**ABCA5 Cholesterol transporter ABCA5, Homo sapiens**

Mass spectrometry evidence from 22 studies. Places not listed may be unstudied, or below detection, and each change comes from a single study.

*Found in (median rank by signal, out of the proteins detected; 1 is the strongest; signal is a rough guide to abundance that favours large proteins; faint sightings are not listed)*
- COR-L24 cells	rank 530 of 8500 (1 study)
- soleus muscle	rank 2700 of 5800 (1 study)
- prefrontal cortex	rank 3600 of 8500 (1 study)
- entorhinal cortex	rank 3300 of 4800 (1 study)
- Ewing sarcoma cells	rank 4100 of 7300 (1 study)
- iPSC-derived cardiomyocytes	rank 3800 of 6000 (1 study)
- white matter	rank 4400 of 6900 (1 study)
- iPSC-derived neural cells	rank 5500 of 8300 (1 study)
- MDA-MB-231 cells	rank 6300 of 9400 (1 study)
- 1321N1 cells	rank 7500 of 11000 (1 study)

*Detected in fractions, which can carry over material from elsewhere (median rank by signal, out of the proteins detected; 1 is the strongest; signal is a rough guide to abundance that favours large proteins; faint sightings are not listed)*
- plasma cells, cell surface	rank 850 of 3500 (1 study)

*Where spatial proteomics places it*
- plasma membrane	iNeurons

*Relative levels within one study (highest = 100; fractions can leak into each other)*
- BT-549 cells 100, MCF7 cells 56, SK-BR-3 cells 56, HCC1937 cells 45, down to HCC70 cells 24
- MDA-MB-157 cells 100, T47D cells 71, SUM149PT cells 60, HCC38 cells 54, down to CAL-51 cells 17
- COR-L24 cells 100

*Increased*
- day 1 vs day 0 of neuronal differentiation — H9 human embryonic stem cells differentiating into induced neurons by NGN2 induction — 2-fold (n=2)
- day 2 vs day 0 of neuronal differentiation — H9 human embryonic stem cells differentiating into induced neurons by NGN2 induction — 4.9-fold (n=2)
- day 4 vs day 0 of neuronal differentiation — H9 human embryonic stem cells differentiating into induced neurons by NGN2 induction — 7.2-fold (n=2)
- day 6 vs day 0 of neuronal differentiation — H9 human embryonic stem cells differentiating into induced neurons by NGN2 induction — 5-fold (n=2); this study has 3 more such comparisons
- IFN-γ (48 h) vs no IFN-γ, both with negative control siRNA — human NCI-H1944 lung adenocarcinoma cells — 2.1-fold (n=3)
- RMC-7977 (168 h) vs DMSO — human PANC-1 pancreatic cancer cells — quantified only in RASi 168 h (n=3)
- day 3 vs day 0 of neuronal induction, 2D culture — human ReNcell neural stem cells differentiated into neurons — 4.4-fold (n=2)
- day 8 vs day 0 of neuronal induction, 2D culture — human ReNcell neural stem cells differentiated into neurons — 6.7-fold (n=2)
- day 18 vs day 0 of neuronal induction, 2D culture — human ReNcell neural stem cells differentiated into neurons — 11-fold (n=2)
- day 3 vs day 0 of neuronal induction, 3D culture — human ReNcell neural stem cells differentiated into neurons — 2.3-fold (n=2); this study has 2 more such comparisons

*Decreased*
- MARCHF6 knockout vs non-targeting control — human HEK293T cells — 1.6-fold (n=3)
- YKL-06-102 (24 h) vs DMSO — human MM.1S multiple myeloma cells — 1.4-fold (n=2)
- 10 µM TBBPA vs DMSO (8 days) — in vitro differentiated human SGBS adipocytes — quantified only in DMSO 8 days (n=4)

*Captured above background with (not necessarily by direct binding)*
- anti-PD-L1 proximity biotinylation pull-down vs IgG1 isotype control — streptavidin pull-downs of surface proximity-biotinylated proteins from human BLM melanoma cells — quantified only in anti-PD-L1 (n=3)

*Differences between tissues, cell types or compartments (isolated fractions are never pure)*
- density fraction 7 (mitochondria-enriched EVs) vs fraction 4 (endo-lysosomal-enriched EVs) — extracellular vesicles isolated by density gradient from postmortem brain tissue of individuals with Alzheimer's disease — 1.6-fold lower (n=8)